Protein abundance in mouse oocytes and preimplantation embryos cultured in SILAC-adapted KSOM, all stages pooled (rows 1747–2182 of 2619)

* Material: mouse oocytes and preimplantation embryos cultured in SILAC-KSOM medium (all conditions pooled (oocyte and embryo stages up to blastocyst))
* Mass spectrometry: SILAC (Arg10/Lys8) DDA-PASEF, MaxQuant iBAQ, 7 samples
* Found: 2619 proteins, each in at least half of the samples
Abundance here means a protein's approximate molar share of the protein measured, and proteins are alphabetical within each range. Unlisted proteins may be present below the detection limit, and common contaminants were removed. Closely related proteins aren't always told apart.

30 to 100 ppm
Dolichol-phosphate mannosyltransferase subunit 1 (Dpm1); Alpha-1,3-mannosyl-glycoprotein 4-beta-N-acetylglucosaminyltransferase A (Mgat4a); Small ribosomal subunit protein mS27 (Mrps27); Ubiquitin carboxyl-terminal hydrolase 19 (Usp19).

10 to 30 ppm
RIKEN cDNA 2700097O09 gene (2700097O09Rik); Aladin (Aaas); Angio-associated migratory cell protein (Aamp); ATP-binding cassette sub-family B member 6 (Abcb6); Iron-sulfur clusters transporter ABCB7, mitochondrial (Abcb7); ATP-binding cassette sub-family F member 1 (Abcf1); Phosphatidylserine lipase ABHD16A (Abhd16a); Monoacylglycerol lipase ABHD6 (Abhd6); Abl interactor 1 (Abi1); Active breakpoint cluster region-related protein (Abr).
Acyl-CoA dehydrogenase family member 11 (Acad11); Complex I assembly factor ACAD9, mitochondrial (Acad9); Medium-chain specific acyl-CoA dehydrogenase, mitochondrial (Acadm); Short-chain specific acyl-CoA dehydrogenase, mitochondrial (Acads); Very long-chain specific acyl-CoA dehydrogenase, mitochondrial (Acadvl); Acyl-CoA-binding domain-containing protein 5 (Acbd5); Acyl-coenzyme A thioesterase 3 (Acot3); Lysophosphatidic acid phosphatase type 6 (Acp6); Medium-chain acyl-CoA ligase ACSF2, mitochondrial (Acsf2); Actin-related protein 10 (Actr10).
Beta-centractin (Actr1b); Disintegrin and metalloproteinase domain-containing protein 10 (Adam10); ADP-ribosylhydrolase ARH3 (Adprs); RAC-gamma serine/threonine-protein kinase (Akt3); Succinate-semialdehyde dehydrogenase, mitochondrial (Aldh5a1); Alpha-ketoglutarate-dependent dioxygenase alkB homolog 7, mitochondrial (Alkbh7); Rabankyrin-5 (Ankfy1); Ankyrin repeat and LEM domain-containing protein 2 (Ankle2); Serine/threonine-protein phosphatase 6 regulatory ankyrin repeat subunit B (Ankrd44); Acidic leucine-rich nuclear phosphoprotein 32 family member E (Anp32e).
Annexin A4 (Anxa4); AP-1 complex subunit gamma-1 (Ap1g1); AP-2 complex subunit alpha-1 (Ap2a1); Rho GTPase-activating protein 12 (Arhgap12); Rho guanine nucleotide exchange factor 16 (Arhgef16); Rho guanine nucleotide exchange factor 7 (Arhgef7); Armadillo repeat-containing protein 8 (Armc8); Arrestin domain-containing protein 1 (Arrdc1); Histone chaperone ASF1B (Asf1b); Ankyrin repeat, SAM and basic leucine zipper domain-containing protein 1 (Asz1).
ATPase family AAA domain-containing protein 3A (Atad3a); Cysteine protease ATG4A (Atg4a); ATP synthase mitochondrial F1 complex assembly factor 1 (Atpaf1); Beta-1,4-galactosyltransferase 2 (B4galt2); BRISC and BRCA1-A complex member 1 (Babam1); Brain acid soluble protein 1 (Basp1); Pre-mRNA-splicing factor SPF27 (Bcas2); Bcl-2-associated transcription factor 1 (Bclaf1); Baculoviral IAP repeat-containing protein 3 (Birc3); Biogenesis of lysosome-related organelles complex 1 subunit 6 (Bloc1s6).
BCL2/adenovirus E1B 19 kDa protein-interacting protein 3-like (Bnip3l); BRCA1-associated protein (Brap); Lys-63-specific deubiquitinase BRCC36 (Brcc3); Basigin (Bsg); C2 domain-containing protein 5 (C2cd5); Calmodulin-regulated spectrin-associated protein 3 (Camsap3); Histone-arginine methyltransferase CARM1 (Carm1); Calpastatin (Cast); G2/mitotic-specific cyclin-B1 (Ccnb1); Cyclin-D1-binding protein 1 (Ccndbp1).
CD151 antigen (Cd151); CDP-diacylglycerol--inositol 3-phosphatidyltransferase (Cdipt); Phosphatidate cytidylyltransferase 1 (Cds1); Centromere-associated protein E (Cenpe); Cilia- and flagella-associated protein 36 (Cfap36); Charged multivesicular body protein 7 (Chmp7); Protein CIP2A (Cip2a); Citron Rho-interacting kinase (Cit); Cytoskeleton-associated protein 2 (Ckap2); Chloride channel CLIC-like protein 1 (Clcc1).
ATP-dependent clpX-like chaperone, mitochondrial (Clpx); UMP-CMP kinase 2, mitochondrial (Cmpk2); CCHC-type zinc finger nucleic acid binding protein (Cnbp); CCR4-NOT transcription complex subunit 10 (Cnot10); CCR4-NOT transcription complex subunit 6-like (Cnot6l); Cordon-bleu protein-like 1 (Cobll1); Conserved oligomeric Golgi complex subunit 2 (Cog2); COMM domain-containing protein 3 (Commd3); COMM domain-containing protein 9 (Commd9); Ubiquinone biosynthesis monooxygenase COQ6, mitochondrial (Coq6).
Cytochrome c oxidase subunit 5B, mitochondrial (Cox5b); Copine-3 (Cpne3); Oxygen-dependent coproporphyrinogen-III oxidase, mitochondrial (Cpox); Cleavage and polyadenylation specificity factor subunit 2 (Cpsf2); Cleavage and polyadenylation specificity factor subunit 3 (Cpsf3); Cytokine receptor-like factor 3 (Crlf3); Cysteine sulfinic acid decarboxylase (Csad); Cleavage stimulation factor subunit 1 (Cstf1); Catenin alpha-2 (Ctnna2); Cathepsin B (Ctsb).
Cullin-5 (Cul5); Cytoplasmic FMR1-interacting protein 1 (Cyfip1); Disabled homolog 2 (Dab2); Drebrin-like protein (Dbnl); DDB1- and CUL4-associated factor 11 (Dcaf11); Dynactin subunit 3 (Dctn3); DCN1-like protein 5 (Dcun1d5); DDRGK domain-containing protein 1 (Ddrgk1); Probable ATP-dependent RNA helicase DDX17 (Ddx17); ATP-dependent RNA helicase DDX39A (Ddx39a).
ATP-dependent RNA helicase DDX3Y (Ddx3y); ATP-dependent RNA helicase DDX4 (Ddx4); Deoxyguanosine kinase, mitochondrial (Dguok); DnaJ homolog subfamily C member 11 (Dnajc11); Dynamin-2 (Dnm2); Protein DOP1B (Dop1b); Protein DPCD (Dpcd); Protein Dr1 (Dr1); Developmentally-regulated GTP-binding protein 1 (Drg1); Developmentally-regulated GTP-binding protein 2 (Drg2).
D-aminoacyl-tRNA deacylase 2 (Dtd2); Dual specificity protein phosphatase 12 (Dusp12); Ethylmalonyl-CoA decarboxylase (Echdc1); EF-hand calcium-binding domain-containing protein 14 (Efcab14); eIF-2-alpha kinase GCN2 (Eif2ak4); Translation initiation factor eIF2B subunit beta (Eif2b2); Translation initiation factor eIF2B subunit epsilon (Eif2b5); Eukaryotic translation initiation factor 2D (Eif2d); EARP and GARP complex-interacting protein 1 (Eipr1); ER membrane protein complex subunit 8 (Emc8).
Ectonucleotide pyrophosphatase/phosphodiesterase family member 5 (Enpp5); Ectonucleoside triphosphate diphosphohydrolase 1 (Entpd1); Epsin-2 (Epn2); Epidermal growth factor receptor substrate 15-like 1 (Eps15l1); ERO1-like protein alpha (Ero1a); ERO1-like protein beta (Ero1b); Exocyst complex component 1 (Exoc1); Exosome complex component RRP4 (Exosc2); Exosome complex component MTR3 (Exosc6); Protein FAM50A (Fam50a).
Family with sequence similarity 98, member C (Fam98c); F-box and WD-40 domain protein 13 (Fbxw13); Peptidyl-prolyl cis-trans isomerase FKBP5 (Fkbp5); Formin-like protein 3 (Fmnl3); Formin-binding protein 1-like (Fnbp1l); Protein farnesyltransferase subunit beta (Fntb); Focadhesin (Focad); Protein FRG1 (Frg1); RNA-binding protein FXR2 (Fxr2); Galactose-1-phosphate uridylyltransferase (Galt).
Golgi-specific brefeldin A-resistance guanine nucleotide exchange factor 1 (Gbf1); Glutaryl-CoA dehydrogenase, mitochondrial (Gcdh); GTP cyclohydrolase 1 (Gch1); FAD-linked sulfhydryl oxidase ALR (Gfer); Ribosome-releasing factor 2, mitochondrial (Gfm2); N-acetyllactosaminide alpha-1,3-galactosyltransferase (Ggta1); Gap junction alpha-1 protein (Gja1); Glycosylated lysosomal membrane protein (Glmp); Mannose-1-phosphate guanylyltransferase regulatory subunit alpha (Gmppa); Guanine nucleotide-binding protein subunit beta-4 (Gnb4).
Aspartate aminotransferase, cytoplasmic (Got1); Glycerol-3-phosphate acyltransferase 2, mitochondrial (Gpat2); Glycerophosphocholine phosphodiesterase GPCPD1 (Gpcpd1); Eukaryotic peptide chain release factor GTP-binding subunit ERF3B (Gspt2); Transcription initiation factor IIB (Gtf2b); G2 and S phase-expressed protein 1 (Gtse1); Guanylate kinase (Guk1); Histidine ammonia-lyase (Hal); HAUS augmin-like complex subunit 5 (Haus5); HCLS1-associated protein X-1 (Hax1).
Histone deacetylase 2 (Hdac2); Haloacid dehalogenase-like hydrolase domain-containing protein 3 (Hdhd3); Hexosaminidase D (Hexd); Protein HGH1 homolog (Hgh1); 3-hydroxyisobutyryl-CoA hydrolase, mitochondrial (Hibch); Huntingtin-interacting protein 1-related protein (Hip1r); Abasic site processing protein HMCES (Hmces); Heterogeneous nuclear ribonucleoprotein U-like protein 2 (Hnrnpul2); (3R)-3-hydroxyacyl-CoA dehydrogenase (Hsd17b8); Inactive hydroxysteroid dehydrogenase-like protein 1 (Hsdl1).
Hsp70-binding protein 1 (Hspbp1); Voltage-gated hydrogen channel 1 (Hvcn1); Intraflagellar transport protein 22 homolog (Ift22); Interleukin enhancer-binding factor 3 (Ilf3); Iron-sulfur cluster assembly enzyme ISCU (Iscu); Kinesin family member 13B (Kif13b); Kinesin-like protein KIF2A (Kif2a); Kinesin-like protein KIF2C (Kif2c); Mast/stem cell growth factor receptor Kit (Kit); Kinetochore-associated protein 1 (Kntc1).
Importin subunit alpha-4 (Kpna3); Kynurenine--oxoglutarate transaminase 3 (Kyat3); Endoribonuclease LACTB2 (Lactb2); Laminin subunit beta-1 (Lamb1); Cytosol aminopeptidase (Lap3); DNA ligase 1 (Lig1); Endoplasmic reticulum junction formation protein lunapark (Lnpk); Target of rapamycin complex 2 subunit MAPKAP1 (Mapkap1); Malonyl-CoA-acyl carrier protein transacylase, mitochondrial (Mcat); Mitochondrial fission factor (Mff).
Mitofusin-1 (Mfn1); Melanoma inhibitory activity protein 2 (Mia2); Corrinoid adenosyltransferase MMAB (Mmab); Molybdopterin synthase catalytic subunit (Mocs2); DNA mismatch repair protein Msh6 (Msh6); Protein LYRIC (Mtdh); Mitochondrial fission regulator 1-like (Mtfr1l); 5-formyltetrahydrofolate cyclo-ligase (Mthfs); NADH-ubiquinone oxidoreductase chain 5 (Mtnd5); Serine/threonine-protein kinase mTOR (Mtor).
Methionine synthase (Mtr); Exosome RNA helicase MTR4 (Mtrex); Myeloid-derived growth factor (Mydgf); Myelin expression factor 2 (Myef2); Unconventional myosin-XVIIIa (Myo18a); Unconventional myosin-Ic (Myo1c); N-alpha-acetyltransferase 16, NatA auxiliary subunit (Naa16); N-alpha-acetyltransferase 35, NatC auxiliary subunit (Naa35); Nicotinate phosphoribosyltransferase (Naprt); Probable N-acetyltransferase 14 (Nat14).
Neuroblastoma amplified sequence (Nbas); Non-SMC condensin I complex, subunit G (Ncapg); SH2/SH3 adapter protein Nck1 (Nck1); Nicastrin (Ncstn); Nucleoporin NDC1 (Ndc1); Protein NDRG4 (Ndrg4); NADH dehydrogenase [ubiquinone] 1 alpha subcomplex subunit 12 (Ndufa12); Arginine-hydroxylase NDUFAF5, mitochondrial (Ndufaf5); NADH dehydrogenase [ubiquinone] iron-sulfur protein 7, mitochondrial (Ndufs7); NADH dehydrogenase [ubiquinone] flavoprotein 3, mitochondrial (Ndufv3).
Adaptin ear-binding coat-associated protein 1 (Necap1); Serine/threonine-protein kinase Nek3 (Nek3); Na(+)/H(+) exchange regulatory cofactor NHE-RF1 (Nherf1); H/ACA ribonucleoprotein complex subunit 2 (Nhp2); Protein NipSnap homolog 3B (Nipsnap3b); NACHT, LRR and PYD domains-containing protein 9C (Nlrp9c); Homeobox protein NOBOX (Nobox); Nucleolar protein 56 (Nop56); Ribosyldihydronicotinamide dehydrogenase [quinone] (Nqo2); Sterol-4-alpha-carboxylate 3-dehydrogenase, decarboxylating (Nsdhl).
N-terminal Xaa-Pro-Lys N-methyltransferase 1 (Ntmt1); Cancer-related nucleoside-triphosphatase homolog (Ntpcr); NudC domain-containing protein 1 (Nudcd1); Acyl-coenzyme A diphosphatase NUDT19 (Nudt19); Bis(5'-nucleosyl)-tetraphosphatase [asymmetrical] (Nudt2); Kinetochore protein Nuf2 (Nuf2); Nuclear pore complex protein Nup155 (Nup155); Nuclear pore complex protein Nup160 (Nup160); Nuclear pore complex protein Nup214 (Nup214); Nucleoporin Nup43 (Nup43).
Nucleoporin p58/p45 (Nup58); Nucleoredoxin (Nxn); ADP-ribose glycohydrolase OARD1 (Oard1); Outer dense fiber protein 2 (Odf2); Opioid growth factor receptor (Ogfr); Oogenesin-3 (Oog3); Protein OS-9 (Os9); Oxysterol-binding protein-related protein 9 (Osbpl9); Deubiquitinase OTUD6B (Otud6b); Polyadenylate-binding protein 2 (Pabpn1).
Paralemmin-3 (Palm3); PAN2-PAN3 deadenylation complex catalytic subunit Pan2 (Pan2); Pterin-4-alpha-carbinolamine dehydratase 2 (Pcbd2); Programmed cell death protein 10 (Pdcd10); cGMP-inhibited 3',5'-cyclic phosphodiesterase 3A (Pde3a); [Pyruvate dehydrogenase (acetyl-transferring)] kinase isozyme 1, mitochondrial (Pdk1); Pyruvate dehydrogenase phosphatase regulatory subunit, mitochondrial (Pdpr); Protein pelota homolog (Pelo); Peroxisomal ATPase PEX1 (Pex1); Peroxisomal membrane protein PEX13 (Pex13).
Peroxisomal biogenesis factor 19 (Pex19); PHD finger-like domain-containing protein 5A (Phf5a); D-3-phosphoglycerate dehydrogenase (Phgdh); GPI-anchor transamidase component PIGT (Pigt); Phosphatidylinositol 3-kinase catalytic subunit type 3 (Pik3c3); 1-phosphatidylinositol 3-phosphate 5-kinase (Pikfyve); Plakophilin-1 (Pkp1); Pyridoxal phosphate homeostasis protein (Plpbp); Plexin-B2 (Plxnb2); Mitochondrial-processing peptidase subunit beta (Pmpcb).
PNMA family member 6E (Pnma6e); Protein POF1B (Pof1b); GDP-fucose protein O-fucosyltransferase 2 (Pofut2); Polymerase delta-interacting protein 2 (Poldip2); Amidophosphoribosyltransferase (Ppat); Serine/threonine-protein phosphatase PP1-beta catalytic subunit (Ppp1cb); Protein phosphatase inhibitor 2 (Ppp1r2); Serine/threonine-protein phosphatase 4 regulatory subunit 1 (Ppp4r1); Protein regulator of cytokinesis 1 (Prc1); Prolyl endopeptidase (Prep).
cAMP-dependent protein kinase catalytic subunit alpha (Prkaca); Protein arginine N-methyltransferase 5 (Prmt5); Pre-mRNA-processing-splicing factor 8 (Prpf8); Prostamide/prostaglandin F synthase (Prxl2b); Presenilin-1 (Psen1); PC4 and SFRS1-interacting protein (Psip1); Proteasome assembly chaperone 1 (Psmg1); Prostaglandin reductase 2 (Ptgr2); Serine/threonine-protein phosphatase 2A activator (Ptpa); Tyrosine-protein phosphatase non-receptor type 6 (Ptpn6).
Probable peptidyl-tRNA hydrolase (Ptrh1); Glycogen phosphorylase, brain form (Pygb); UPF0489 protein C5orf22 homolog (Q8BGC1); Ras-related protein Rab-38 (Rab38); Ras-related protein Rab-4B (Rab4b); Probable arginine--tRNA ligase, mitochondrial (Rars2); Retinoblastoma-binding protein 5 (Rbbp5); Serine hydrolase RBBP9 (Rbbp9); RNA binding motif protein, X-linked-like-1 (Rbmxl1); Retinol dehydrogenase 12 (Rdh12).
Retinol dehydrogenase 14 (Rdh14); Replication factor C subunit 2 (Rfc2); Replication factor C subunit 3 (Rfc3); Replication factor C subunit 4 (Rfc4); Rapamycin-insensitive companion of mTOR (Rictor); N-acetylaspartylglutamate synthase A (Rimkla); RING finger protein 141 (Rnf141); Ribonuclease inhibitor (Rnh1); RNA polymerase II-associated protein 3 (Rpap3); Ribosomal protein S6 kinase alpha-3 (Rps6ka3).
Reticulon-3 (Rtn3); NAD(P)H oxidoreductase RTN4IP1, mitochondrial (Rtn4ip1); RWD domain-containing protein 1 (Rwdd1); Sal-like protein 4 (Sall4); Serine--tRNA ligase, mitochondrial (Sars2); Protein SCO2 homolog, mitochondrial (Sco2); Syntenin-1 (Sdcbp); SEC23-interacting protein (Sec23ip); Nucleoporin SEH1 (Seh1l); Ethanolaminephosphotransferase 1 (Selenoi).
Splicing factor 3A subunit 1 (Sf3a1); Splicing factor 3A subunit 3 (Sf3a3); Endophilin-B1 (Sh3glb1); SH3 domain-containing kinase-binding protein 1 (Sh3kbp1); SHC SH2 domain-binding protein 1 (Shcbp1); Paired amphipathic helix protein Sin3a (Sin3a); NAD-dependent protein deacetylase sirtuin-2 (Sirt2); SKA complex subunit 1 (Ska1); SLAIN motif-containing protein 1 (Slain1); Natural resistance-associated macrophage protein 2 (Slc11a2).
Mitochondrial 2-oxoglutarate/malate carrier protein (Slc25a11); Solute carrier family 26 member 6 (Slc26a6); SRA stem-loop-interacting RNA-binding protein, mitochondrial (Slirp); Stromal membrane-associated protein 1 (Smap1); SWI/SNF-related matrix-associated actin-dependent regulator of chromatin subfamily A member 5 (Smarca5); SWI/SNF complex subunit SMARCC1 (Smarcc1); Structural maintenance of chromosomes protein 4 (Smc4); Sperm mitochondrial-associated cysteine-rich protein (Smcp); WD40 repeat-containing protein SMU1 (Smu1); Single-strand selective monofunctional uracil DNA glycosylase (Smug1).
U5 small nuclear ribonucleoprotein 200 kDa helicase (Snrnp200); U5 small nuclear ribonucleoprotein 40 kDa protein (Snrnp40); Sorting nexin-4 (Snx4); Protein sprouty homolog 4 (Spry4); SPRY domain-containing protein 4 (Spryd4); Signal recognition particle subunit SRP72 (Srp72); Signal recognition particle receptor subunit alpha (Srpra); Protein phosphatase Slingshot homolog 3 (Ssh3); RNA polymerase II subunit A C-terminal domain phosphatase SSU72 (Ssu72); STAM-binding protein (Stambp).
StAR-related lipid transfer protein 13 (Stard13); Serine/threonine-protein kinase 38-like (Stk38l); Stomatin (Stom); Dolichyl-diphosphooligosaccharide--protein glycosyltransferase subunit STT3A (Stt3a); Syntaxin-16 (Stx16); Syntaxin-18 (Stx18); Syntaxin-7 (Stx7); Syntaxin-binding protein 2 (Stxbp2); Inactive C-alpha-formylglycine-generating enzyme 2 (Sumf2); ATP-dependent RNA helicase SUPV3L1, mitochondrial (Supv3l1).
Synapse-associated protein 1 (Syap1); Synergin gamma (Synrg); Phosphatidate cytidylyltransferase, mitochondrial (Tamm41); Tax1-binding protein 1 homolog (Tax1bp1); Tubulin-specific chaperone C (Tbcc); Tubulin-specific chaperone D (Tbcd); Transcobalamin-2 (Tcn2); Tudor and KH domain-containing protein (Tdrkh); Transferrin receptor protein 1 (Tfrc); Probable tRNA(His) guanylyltransferase (Thg1l).
Threonine synthase-like 1 (Thnsl1); Protein mono-ADP-ribosyltransferase TIPARP (Tiparp); Talin-2 (Tln2); Transmembrane emp24 domain-containing protein 3 (Tmed3); Transmembrane emp24 domain-containing protein 4 (Tmed4); Transmembrane protein 11, mitochondrial (Tmem11); Transmembrane protein 168 (Tmem168); Transmembrane protein 43 (Tmem43); Lamina-associated polypeptide 2, isoforms alpha/zeta (Tmpo); Transmembrane protein with metallophosphoesterase domain (Tmppe).
Tumor necrosis factor alpha-induced protein 8 (Tnfaip8); 182 kDa tankyrase-1-binding protein (Tnks1bp1); Transportin-2 (Tnpo2); Transportin-3 (Tnpo3); TOM1-like protein 2 (Tom1l2); Mitochondrial import receptor subunit TOM70 (Tomm70); Tropomyosin alpha-3 chain (Tpm3/Tpm2); Tumor protein p63-regulated gene 1-like protein (Tprg1l); Trafficking protein particle complex subunit 11 (Trappc11); Trafficking protein particle complex subunit 2-like protein (Trappc2l).
Trafficking protein particle complex subunit 3 (Trappc3); Trafficking protein particle complex subunit 4 (Trappc4); Trafficking protein particle complex subunit 5 (Trappc5); Trafficking protein particle complex 8 (Trappc8); tRNA (guanine(10)-N(2))-methyltransferase TRMT11 (Trmt11); Tetraspanin-33 (Tspan33); Tetratricopeptide repeat protein 19, mitochondrial (Ttc19); Tetratricopeptide repeat protein 38 (Ttc38); Dual specificity protein kinase TTK (Ttk); Tubulin gamma-2 chain (Tubg2).
Tubby-related protein 3 (Tulp3); Thioredoxin domain-containing protein 9 (Txndc9); UDP-N-acetylhexosamine pyrophosphorylase (Uap1); UDP-N-acetylhexosamine pyrophosphorylase-like protein 1 (Uap1l1); NEDD8-activating enzyme E1 catalytic subunit (Uba3); Ubiquitin-associated domain-containing protein 1 (Ubac1); Ubiquitin-associated protein 2 (Ubap2); (E3-independent) E2 ubiquitin-conjugating enzyme UBE2O (Ube2o); Ubiquitin conjugation factor E4 A (Ube4a); Ubiquitin conjugation factor E4 B (Ube4b).
Ubiquitin-like domain-containing CTD phosphatase 1 (Ublcp1); Upstream-binding protein 1 (Ubp1/Tfcp2); Ubiquilin-4 (Ubqln4); UBX domain-containing protein 7 (Ubxn7); Ufm1-specific protease 2 (Ufsp2); Ubiquitin carboxyl-terminal hydrolase 48 (Usp48); Vimentin (Vim); Vacuolar protein-sorting-associated protein 25 (Vps25); Vacuolar protein sorting-associated protein 45 (Vps45); WASH complex subunit 1 (Washc1).
WASH complex subunit 2 (Washc2); Actin nucleation-promoting factor WASL (Wasl); WD repeat-containing protein 11 (Wdr11); WD repeat-containing protein 26 (Wdr26); Exportin-5 (Xpo5); X-ray repair cross-complementing protein 5 (Xrcc5); X-ray repair cross-complementing protein 6 (Xrcc6); Tyrosine--tRNA ligase, cytoplasmic (Yars1); Zinc finger CCCH domain-containing protein 6 (Zc3h6); Zinc finger CCHC domain-containing protein 8 (Zcchc8).
Zinc finger protein 57 (Zfp57); BUB3-interacting and GLEBS motif-containing protein ZNF207 (Znf207).